# ATAD2, ATPase family AAA domain containing 2 in Chlorocebus sabaeus

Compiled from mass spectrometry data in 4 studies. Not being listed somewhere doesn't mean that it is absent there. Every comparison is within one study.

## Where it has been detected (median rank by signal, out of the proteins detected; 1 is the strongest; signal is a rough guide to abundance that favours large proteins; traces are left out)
Vero E6 cells (Chlorocebus sabaeus with Severe acute respiratory syndrome coronavirus 2)	rank 1700 of 4300 (2 studies, 340 to 3100)
COS-7 cells	rank 2700 of 7900 (1 study)
Vero E6 cells	rank 2600 of 5100 (2 studies, 1200 to 4100)